## Lys-Val

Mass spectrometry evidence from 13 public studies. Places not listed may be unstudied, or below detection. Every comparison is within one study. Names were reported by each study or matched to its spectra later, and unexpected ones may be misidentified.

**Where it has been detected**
* cultured cells (Eggerthella lenta) [1 study]
* cultured cells (Fusobacterium nucleatum) [1 study]
* liver (Homo sapiens) [1 study]
* jejunum lumen (Homo sapiens) [1 study]
* intestinal lumen (Homo sapiens) [1 study]
* stool (Homo sapiens) [1 study]
* red blood cells (Homo sapiens) [1 study]
* red blood cells (Homo sapiens with Babesia divergens) [1 study]
* blood plasma (Mus musculus) [1 study]
* intestinal epithelial cells (Mus musculus) [1 study]
* macrophages (Mus musculus) [1 study]
* cecal contents (Mus musculus) [1 study]
* cecal contents (Mus musculus with Eggerthella lenta) [1 study]
* large intestine contents (Mus musculus) [1 study]
* large intestine contents (Mus musculus with Eggerthella lenta) [1 study]
* small intestine contents (Mus musculus) [1 study]
* small intestine contents (Mus musculus with Eggerthella lenta) [1 study]
* feces (Mus musculus) [1 study]
* feces (microbial community with Homo sapiens) [1 study]

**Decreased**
* 48 h vs 6 h of growth in BHI-R medium [anaerobic liquid cultures of Eggerthella lenta (cells and medium)]: 2.7-fold (n=3)
* 48 h vs 6 h of growth in CHG-R medium [anaerobic liquid cultures of Eggerthella lenta (cells and medium)]: 5.6-fold (n=3)
* 48 h vs 6 h of growth in Gifu-R medium [anaerobic liquid cultures of Eggerthella lenta (cells and medium)]: 1.5-fold (n=3)
* compound 25 vs DMSO [magnet-purified trophozoite-stage Plasmodium falciparum 3D7-infected human red blood cells]: 2.7-fold (n=4)
* carboplatin-resistant vs parental [human OVCAR-5 cells]: 3.3-fold (n=3)